# Prohibitin (PHB1), Felis catus

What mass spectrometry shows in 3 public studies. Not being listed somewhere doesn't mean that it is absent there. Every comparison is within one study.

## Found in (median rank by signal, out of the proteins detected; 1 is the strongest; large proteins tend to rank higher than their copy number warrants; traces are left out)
- oocytes	no. 190 of 3200 (1 study)
- skeletal muscle	no. 500 of 2100 (1 study)
- blood serum	no. 810 of 1600 (1 study)
- connective tissue	no. 880 of 1800 (1 study)